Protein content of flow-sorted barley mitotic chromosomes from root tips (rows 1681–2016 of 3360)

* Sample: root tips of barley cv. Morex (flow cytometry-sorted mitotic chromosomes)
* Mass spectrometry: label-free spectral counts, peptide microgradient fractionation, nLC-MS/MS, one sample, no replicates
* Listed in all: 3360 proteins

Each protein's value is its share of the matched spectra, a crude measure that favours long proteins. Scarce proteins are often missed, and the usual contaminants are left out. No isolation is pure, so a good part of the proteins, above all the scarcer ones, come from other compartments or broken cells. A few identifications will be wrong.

F2E2F1 (Predicted protein): 110 ppm; A0A287TNK4 (Uncharacterized protein): 110 ppm; A0A287VET4 (Putative cellulose synthase-like protein D2): 110 ppm; CslD2 (Putative cellulose synthase-like protein D2): 110 ppm; A0A287F7D4 (Uncharacterized protein): 110 ppm; A0A287F7H0 (Uncharacterized protein): 110 ppm; A0A287F7D0 (Uncharacterized protein): 110 ppm; A0A287LAF9 (Peroxiredoxin): 110 ppm; A0A287PLC9 (Uncharacterized protein): 110 ppm; A0A287VF01 (Putative cellulose synthase-like protein D2): 110 ppm; A0A287JSU1 (Peroxidase): 110 ppm; A0A287GMN2 (Uncharacterized protein): 110 ppm; A0A287GMK1 (Uncharacterized protein): 110 ppm; M0YES9 (PCI domain-containing protein): 110 ppm; F2CT17 (Peroxidase): 110 ppm; A0A287EV36 (Chromatin-remodeling complex ATPase): 110 ppm; A0A287EV34 (Chromatin-remodeling complex ATPase): 110 ppm.
A0A287EV50 (Chromatin-remodeling complex ATPase): 110 ppm; A0A287LD63 (PALP domain-containing protein): 110 ppm; A0A287LD69 (PALP domain-containing protein): 110 ppm; A0A287EV18 (Chromatin-remodeling complex ATPase): 110 ppm; LOC123401334 (Succinate--CoA ligase): 110 ppm; A0A287UAS4 (Succinate--CoA ligase): 110 ppm; A0A287UAN6 (Succinate--CoA ligase): 110 ppm; A0A287PKJ3 (PCI domain-containing protein): 110 ppm; A0A287PAY7 (Imidazole glycerol phosphate synthase hisHF): 110 ppm; A0A287F0D6 (Proteasome subunit beta): 110 ppm; A0A287PBF6 (Imidazole glycerol phosphate synthase hisHF): 110 ppm; LOC123445117 (Methyltransferase): 110 ppm; A0A287PMB9 (YTH domain-containing protein): 110 ppm; A0A287PMK0 (YTH domain-containing protein): 110 ppm; A0A287PM94 (YTH domain-containing protein): 110 ppm; A0A287PMH1 (YTH domain-containing protein): 110 ppm; A0A287PMG1 (YTH domain-containing protein): 110 ppm.
A0A287PMI9 (YTH domain-containing protein): 110 ppm; M0VWU0 (YTH domain-containing protein): 110 ppm; A0A287L367 (Uncharacterized protein): 110 ppm; A0A287ECT8 (Cytosine-specific methyltransferase): 110 ppm; A0A287UU55 (AAA domain-containing protein): 110 ppm; M0VWU1 (YTH domain-containing protein): 110 ppm; A0A287F0C4 (Proteasome subunit beta): 110 ppm; A0A287IB38 (Eukaryotic translation initiation factor 3 subunit H): 110 ppm; A0A287IB43 (Eukaryotic translation initiation factor 3 subunit H): 110 ppm; A0A287IB70 (Eukaryotic translation initiation factor 3 subunit H): 110 ppm; A0A287IB19 (Eukaryotic translation initiation factor 3 subunit H): 110 ppm; LOC123443424 (Predicted protein): 110 ppm; LOC123443873 (RRM domain-containing protein): 110 ppm; A0A287IB14 (Eukaryotic translation initiation factor 3 subunit H): 110 ppm; A0A287PC54 (Imidazole glycerol phosphate synthase hisHF): 110 ppm; A0A287M8Y0 (Uncharacterized protein): 110 ppm; A0A287U0I6 (Uncharacterized protein): 110 ppm.
A0A287PA36 (Bac_surface_Ag domain-containing protein): 110 ppm; LOC123431454 (VWFA domain-containing protein): 110 ppm; A0A287GV57 (Uncharacterized protein): 110 ppm; A0A287PC49 (Imidazole glycerol phosphate synthase hisHF): 110 ppm; M0XT99 (L-lactate dehydrogenase): 110 ppm; A0A287NEQ4 (Aldehyde dehydrogenase): 110 ppm; A0A287NE99 (Aldehyde dehydrogenase): 110 ppm; LOC123447931 (Aldehyde dehydrogenase): 110 ppm; F2D827 (Predicted protein): 110 ppm; LOC123401909 (Predicted protein): 110 ppm; A0A287FGX5 (Uncharacterized protein): 110 ppm; A0A287F0B7 (Proteasome subunit beta type): 110 ppm; M0VRB0 (Uncharacterized protein): 110 ppm; M0XH89 (Uncharacterized protein): 100 ppm; A0A287HZF0 (Pyruvate kinase): 100 ppm; A0A287NFE6 (Transmembrane 9 superfamily member): 100 ppm; M0WU58 (Transmembrane 9 superfamily member): 100 ppm.
A0A287NEY9 (Transmembrane 9 superfamily member): 100 ppm; A0A287GK10 (RuvB-like helicase): 100 ppm; A0A287HGF8 (Thioredoxin domain-containing protein): 100 ppm; A0A287SI40 (Uncharacterized protein): 100 ppm; A0A287GK11 (RuvB-like helicase): 100 ppm; A0A287SI62 (Uncharacterized protein): 100 ppm; A0A287GK27 (RuvB-like helicase): 100 ppm; A0A287QPZ3 (Uncharacterized protein): 100 ppm; A0A287TKB7 (Orn_Arg_deC_N domain-containing protein): 100 ppm; A0A287S0E9 (Uncharacterized protein): 100 ppm; F2CQN1 (Predicted protein): 100 ppm; LOC123401360 (Isocitrate dehydrogenase): 100 ppm; A0A287MKT2 (Pyrroline-5-carboxylate reductase): 100 ppm; A0A287EB95 (Complex1_49kDa domain-containing protein): 100 ppm; nad7 (NADH dehydrogenase subunit 7): 100 ppm; LOC123435981 (Mitochondrial carnitine/acylcarnitine carrier-like protein): 100 ppm; A0A287K7W0 (PALP domain-containing protein): 100 ppm.
A0A287HWG3 (Uncharacterized protein): 100 ppm; A0A287HW67 (Uncharacterized protein): 100 ppm; A0A287SHY0 (Uncharacterized protein): 100 ppm; A0A287XN16 (Uncharacterized protein): 100 ppm; A0A287ITA6 (Polyadenylate-binding protein): 100 ppm; A0A287IT63 (Polyadenylate-binding protein): 100 ppm; LOC123445483 (Pyrroline-5-carboxylate reductase): 100 ppm; A0A287K7P8 (Cysteine synthase): 100 ppm; LOC123424755 (Predicted protein): 100 ppm; A0A287ND22 (Uncharacterized protein): 100 ppm; A0A287H8Z3 (Uncharacterized protein): 100 ppm; A0A287H950 (Uncharacterized protein): 100 ppm; M0XZG2 (Uncharacterized protein): 100 ppm; A0A287H945 (RRM domain-containing protein): 100 ppm; A0A287H8Z8 (RRM domain-containing protein): 100 ppm; A0A287H944 (RRM domain-containing protein): 100 ppm; A0A287H949 (Uncharacterized protein): 100 ppm.
A0A287H990 (RRM domain-containing protein): 100 ppm; A0A287H954 (RRM domain-containing protein): 100 ppm; A0A287SI23 (Uncharacterized protein): 100 ppm; A0A287UKW4 (Uncharacterized protein): 100 ppm; LOC123405501 (Predicted protein): 100 ppm; A0A287NDJ5 (Methylthioribose-1-phosphate isomerase): 100 ppm; A0A287TKM2 (Orn_Arg_deC_N domain-containing protein): 100 ppm; M0VQD4 (RRM domain-containing protein): 100 ppm; A0A287PSV7 (Uncharacterized protein): 100 ppm; A0A287FNA0 (Pyruvate kinase): 100 ppm; A0A287NXJ7 (RRM domain-containing protein): 100 ppm; A0A287NXX9 (RRM domain-containing protein): 100 ppm; LOC123403859 (Predicted protein): 100 ppm; A0A287USE7 (M16C_associated domain-containing protein): 100 ppm; A0A287NXQ3 (RRM domain-containing protein): 100 ppm; A0A287HG34 (Thymidylate_kin domain-containing protein): 100 ppm; A0A287NXK3 (RRM domain-containing protein): 100 ppm.
F2CXK6 (acetyl-CoA C-acyltransferase): 100 ppm; A0A287PSU1 (Uncharacterized protein): 100 ppm; A0A287FNA5 (Pyruvate kinase): 100 ppm; LOC123407855 (20 kDa chaperonin, chloroplastic): 100 ppm; LOC123448632 (Predicted protein): 100 ppm; A0A287NYH8 (RRM domain-containing protein): 100 ppm; A0A287HFW2 (Thymidylate_kin domain-containing protein): 100 ppm; M0WTA0 (Thymidylate_kin domain-containing protein): 100 ppm; A0A287V5X7 (Uncharacterized protein): 100 ppm; A0A287HG35 (Thymidylate_kin domain-containing protein): 100 ppm; HvTIP1 (Predicted protein): 100 ppm; A0A287FNC8 (Pyruvate kinase): 100 ppm; A0A287HW43 (Uncharacterized protein): 100 ppm; A0A287FND8 (Pyruvate kinase): 100 ppm; A0A287NXI9 (RRM domain-containing protein): 100 ppm; A0A287FNB0 (Pyruvate kinase): 100 ppm; A0A287ND92 (Methylthioribose-1-phosphate isomerase): 100 ppm.
M0XM53 (S1 motif domain-containing protein): 100 ppm; A0A287PST3 (Uncharacterized protein): 100 ppm; A0A287GH00 (Non-specific serine/threonine protein kinase): 100 ppm; A0A287ND87 (Methylthioribose-1-phosphate isomerase): 100 ppm; A0A287NXZ0 (RRM domain-containing protein): 100 ppm; A0A287H8W5 (Uncharacterized protein): 100 ppm; A0A287P4M1 (S1 motif domain-containing protein): 100 ppm; A0A287P5V6 (S1 motif domain-containing protein): 100 ppm; A0A287GGX7 (Non-specific serine/threonine protein kinase): 100 ppm; A0A287I7U3 (Uncharacterized protein): 100 ppm; A0A287GGY8 (Non-specific serine/threonine protein kinase): 100 ppm; A0A287ND27 (Methylthioribose-1-phosphate isomerase): 100 ppm; A0A287P2M4 (Uncharacterized protein): 100 ppm; A0A287SJC6 (CULLIN_2 domain-containing protein): 91 ppm; A0A287SJ65 (CULLIN_2 domain-containing protein): 91 ppm; A0A287SJB1 (CULLIN_2 domain-containing protein): 91 ppm; A0A287SJH8 (CULLIN_2 domain-containing protein): 91 ppm.
A0A287SJ60 (CULLIN_2 domain-containing protein): 91 ppm; M0XIV0 (Uncharacterized protein): 91 ppm; A0A287F3Q2 (Uncharacterized protein): 91 ppm; A0A287L7M0 (WD_REPEATS_REGION domain-containing protein): 91 ppm; A0A287L7N3 (WD_REPEATS_REGION domain-containing protein): 91 ppm; A0A287L7N7 (WD_REPEATS_REGION domain-containing protein): 91 ppm; A0A287L7N2 (Uncharacterized protein): 91 ppm; A0A287L7M5 (WD_REPEATS_REGION domain-containing protein): 91 ppm; A0A287L7M3 (WD_REPEATS_REGION domain-containing protein): 91 ppm; A0A287L7N9 (WD_REPEATS_REGION domain-containing protein): 91 ppm; A0A287L7N0 (WD_REPEATS_REGION domain-containing protein): 91 ppm; A0A287HT99 (MI domain-containing protein): 91 ppm; A0A287QLA5 (Importin N-terminal domain-containing protein): 91 ppm; A0A287Q774 (Malate dehydrogenase): 91 ppm; A0A287N846 (Lipoyl-binding domain-containing protein): 91 ppm; LOC123427630 (Coatomer subunit epsilon): 91 ppm; M0XJ26 (tRNA-binding domain-containing protein): 91 ppm.
M0XJ27 (tRNA-binding domain-containing protein): 91 ppm; A0A287N4N3 (Adenylyl cyclase-associated protein): 91 ppm; M0XNN4 (Adenylyl cyclase-associated protein): 91 ppm; A0A287VKJ0 (NAD(P)-bd_dom domain-containing protein): 91 ppm; A0A287VKJ2 (NAD(P)-bd_dom domain-containing protein): 91 ppm; A0A287N8F8 (Lipoyl-binding domain-containing protein): 91 ppm; A0A287N896 (Lipoyl-binding domain-containing protein): 91 ppm; A0A287N8G8 (Lipoyl-binding domain-containing protein): 91 ppm; A0A287Q768 (Uncharacterized protein): 91 ppm; PURA (Adenylosuccinate synthetase chloroplastic): 91 ppm; LOC123445656 (Predicted protein): 91 ppm; M0Z110 (Uncharacterized protein): 91 ppm; A0A287QLQ2 (Importin N-terminal domain-containing protein): 91 ppm; A0A287HTA1 (MI domain-containing protein): 91 ppm; A0A287HKB9 (Aminotran_1_2 domain-containing protein): 91 ppm; A0A287HK96 (Aminotran_1_2 domain-containing protein): 91 ppm; A0A287HJX7 (Aminotran_1_2 domain-containing protein): 91 ppm.
A0A287HK87 (Aminotran_1_2 domain-containing protein): 91 ppm; A0A287SJB5 (CULLIN_2 domain-containing protein): 91 ppm; A0A287SJD1 (CULLIN_2 domain-containing protein): 91 ppm; A0A287SJC0 (CULLIN_2 domain-containing protein): 91 ppm; A0A287PNL2 (Alba domain-containing protein): 91 ppm; M0Y9M1 (Ribosome biogenesis regulatory protein): 91 ppm; A0A287ENJ5 (Ribosome biogenesis regulatory protein): 91 ppm; A0A287TE43 (Ribosome biogenesis regulatory protein): 91 ppm; A0A287J4F6 (Uncharacterized protein): 91 ppm; A0A287J4E7 (Uncharacterized protein): 91 ppm; A0A287J456 (Uncharacterized protein): 91 ppm; A0A287SJB6 (CULLIN_2 domain-containing protein): 91 ppm; A0A287V1L8 (Uncharacterized protein): 91 ppm; A0A287WLV1 (Proteasome subunit alpha type): 91 ppm; LOC123407500 (Proteasome subunit alpha type): 91 ppm; A0A287WLN9 (PKS_ER domain-containing protein): 91 ppm; M0XA21 (Uncharacterized protein): 91 ppm.
A0A287WLF1 (PKS_ER domain-containing protein): 91 ppm; LOC123407681 (Predicted protein): 91 ppm; M0YB72 (Uncharacterized protein): 91 ppm; M0XW33 (Uncharacterized protein): 91 ppm; A0A287PNQ5 (Alba domain-containing protein): 91 ppm; A0A287PNS8 (Alba domain-containing protein): 91 ppm; A0A287PNH9 (Alba domain-containing protein): 91 ppm; A0A287PNS4 (Alba domain-containing protein): 91 ppm; A0A287PPN4 (Alba domain-containing protein): 91 ppm; LOC123444266 (Predicted protein): 91 ppm; A0A287ENG4 (Ribosome biogenesis regulatory protein): 91 ppm; A0A287UP01 (Glutamine synthetase): 91 ppm; A0A287J4C7 (Uncharacterized protein): 91 ppm; A0A287ENH1 (Ribosome biogenesis regulatory protein): 91 ppm; A0A287XUG8 (40S ribosomal protein S27): 91 ppm; F2EFD1 (40S ribosomal protein S27): 91 ppm; A0A287ENK5 (Ribosome biogenesis regulatory protein): 91 ppm.
LOC123410078 (Eukaryotic translation initiation factor 4C): 91 ppm; LOC123427606 (4-aminobutyrate--pyruvate transaminase): 91 ppm; A0A287MKZ3 (Uncharacterized protein): 91 ppm; A0A287MKY9 (Uncharacterized protein): 91 ppm; M0Y9M2 (Ribosome biogenesis regulatory protein): 91 ppm; A0A287ENJ8 (Ribosome biogenesis regulatory protein): 91 ppm; A0A287ENL6 (Ribosome biogenesis regulatory protein): 91 ppm; LOC123443883 (Pentacotripeptide-repeat region of PRORP domain-containing protein): 91 ppm; A0A287ESH4 (Uncharacterized protein): 91 ppm; A0A287ENH4 (Ribosome biogenesis regulatory protein): 91 ppm; A0A287GE48 (Uncharacterized protein): 91 ppm; A0A287ESJ7 (Uncharacterized protein): 91 ppm; F2DGP2 (Predicted protein): 82 ppm; A0A287K4T0 (Uncharacterized protein): 82 ppm; A0A287E343 (Phenylalanine ammonia-lyase): 82 ppm; LOC123443917 (Protein SGT1 homolog): 82 ppm; A0A287K4Q7 (Uncharacterized protein): 82 ppm.
A0A287QYH2 (Plug_translocon domain-containing protein): 82 ppm; A0A287QY68 (Plug_translocon domain-containing protein): 82 ppm; A0A287TC71 (Uncharacterized protein): 82 ppm; A0A287TCE4 (Uncharacterized protein): 82 ppm; A0A287TC63 (Uncharacterized protein): 82 ppm; LOC123452593 (Predicted protein): 82 ppm; M0XR76 (Uncharacterized protein): 82 ppm; A0A287NP03 (Uncharacterized protein): 82 ppm; A0A287K4P7 (Uncharacterized protein): 82 ppm; A0A287IRV4 (Uncharacterized protein): 82 ppm; A0A287IRS6 (Uncharacterized protein): 82 ppm; A0A287E339 (Phenylalanine ammonia-lyase): 82 ppm; A0A287K4V6 (Uncharacterized protein): 82 ppm; F2CY41 (Phenylalanine ammonia-lyase): 82 ppm; A0A287GB61 (Uncharacterized protein): 82 ppm; M0VFE4 (Reticulon-like protein): 82 ppm; A0A287GB98 (Uncharacterized protein): 82 ppm.
A0A287SQP9 (TOP4c domain-containing protein): 82 ppm; A0A287SQQ9 (TOP4c domain-containing protein): 82 ppm; A0A287GB93 (Uncharacterized protein): 82 ppm; A0A287SQQ4 (TOP4c domain-containing protein): 82 ppm; A0A287K4S5 (Uncharacterized protein): 82 ppm; A0A287K4V4 (Uncharacterized protein): 82 ppm; A0A287ND93 (Uncharacterized protein): 82 ppm; A0A287H8P9 (Uncharacterized protein): 82 ppm; A0A287E335 (Phenylalanine ammonia-lyase): 82 ppm; A0A287GB70 (Uncharacterized protein): 82 ppm; M0Y9M3 (Phenylalanine ammonia-lyase): 82 ppm; A0A287NDD5 (Uncharacterized protein): 82 ppm; A0A287GB66 (Uncharacterized protein): 82 ppm; A0A287NDF5 (Uncharacterized protein): 82 ppm; A0A287H8H4 (Uncharacterized protein): 82 ppm; LOC123444415 (Predicted protein): 82 ppm; A0A287VIV3 (Uncharacterized protein): 82 ppm.
A0A287G3M6 (UBIQUITIN_CONJUGAT_2 domain-containing protein): 82 ppm; M0XC90 (RRM domain-containing protein): 82 ppm; A0A287VJ44 (Uncharacterized protein): 82 ppm; A0A287VIS3 (Uncharacterized protein): 82 ppm; 259I16.6 (Uncharacterized protein 259I16.6): 82 ppm; M0YTH4 (Proline iminopeptidase): 82 ppm; A0A287U7R9 (Proline iminopeptidase): 82 ppm; A0A287GBG3 (Proline iminopeptidase): 82 ppm; A0A287RLW1 (Uncharacterized protein): 82 ppm; A0A287VIU0 (Uncharacterized protein): 82 ppm; A0A287VIS5 (Uncharacterized protein): 82 ppm; F2DBR3 (Ribosomal protein L37): 82 ppm; A0A287VIR8 (Uncharacterized protein): 82 ppm; A0A287LWG0 (UBIQUITIN_CONJUGAT_2 domain-containing protein): 82 ppm; A0A287DUQ8 (UBIQUITIN_CONJUGAT_2 domain-containing protein): 82 ppm; A0A287E3P8 (Uncharacterized protein): 82 ppm; A0A287E3Q0 (Uncharacterized protein): 82 ppm.
A0A287E3Q4 (Uncharacterized protein): 82 ppm; LOC123444715 (UBIQUITIN_CONJUGAT_2 domain-containing protein): 82 ppm; A0A287JLV4 (UBIQUITIN_CONJUGAT_2 domain-containing protein): 82 ppm; A0A287JLM3 (UBIQUITIN_CONJUGAT_2 domain-containing protein): 82 ppm; A0A287Q838 (Uncharacterized protein): 82 ppm; A0A287G3N8 (UBIQUITIN_CONJUGAT_2 domain-containing protein): 82 ppm; LOC123443511 (Argonaute 4): 82 ppm; A0A287Q7D6 (Uncharacterized protein): 82 ppm; LOC123424502 (FACT complex subunit): 82 ppm; A0A287RZ38: 82 ppm; M0WKB6 (Uncharacterized protein): 82 ppm; F2E931 (40S ribosomal protein S21): 82 ppm; A0A287JM94 (DUF3700 domain-containing protein): 82 ppm; A0A287JM92 (DUF3700 domain-containing protein): 82 ppm; A0A287T7G7 (Uncharacterized protein): 82 ppm; A0A287G0K9 (Flavodoxin-like domain-containing protein): 82 ppm; A0A287G0K7 (Flavodoxin-like domain-containing protein): 82 ppm.
A0A287G0K8 (Flavodoxin-like domain-containing protein): 82 ppm; A0A287H1H0 (Uncharacterized protein): 82 ppm; A0A287H1H5 (Uncharacterized protein): 82 ppm; A0A287KTJ0 (Uncharacterized protein): 82 ppm; A0A287GKJ5 (Uncharacterized protein): 82 ppm; A0A287GKK0 (Uncharacterized protein): 82 ppm; A0A287GKL3 (Uncharacterized protein): 82 ppm; A0A287GKL9 (Uncharacterized protein): 82 ppm; A0A287V524 (Ribosomal protein L37): 82 ppm; A0A287V4M0 (Ribosomal protein L37): 82 ppm; A0A287T7P6 (Ribosomal protein L37): 82 ppm; LOC123404681 (W2 domain-containing protein): 82 ppm; M0UTL6 (Uncharacterized protein): 82 ppm; A0A287KTI6 (Uncharacterized protein): 82 ppm; A0A287Q834 (Uncharacterized protein): 82 ppm; A0A287E3Q3 (Uncharacterized protein): 82 ppm; A0A287Q7D1 (Uncharacterized protein): 82 ppm.
A0A287JLV1 (UBIQUITIN_CONJUGAT_2 domain-containing protein): 82 ppm; A0A287U5N5 (GTP_cyclohydro2 domain-containing protein): 82 ppm; A0A287U5R5 (GTP_cyclohydro2 domain-containing protein): 82 ppm; LOC123401666 (GTP_cyclohydro2 domain-containing protein): 82 ppm; M0ZB30 (MPN domain-containing protein): 82 ppm; A0A287LB65 (Glutamine amidotransferase type-2 domain-containing protein): 82 ppm; LOC123409977 (Predicted protein): 82 ppm; A0A287XZQ2 (Uncharacterized protein): 82 ppm; A0A287WF41 (MitMem_reg domain-containing protein): 82 ppm; A0A287Q7E1 (Uncharacterized protein): 82 ppm; A0A287WFC9 (MitMem_reg domain-containing protein): 82 ppm; A0A287Q7F5 (Uncharacterized protein): 82 ppm; A0A287GBJ2 (Proline iminopeptidase): 82 ppm.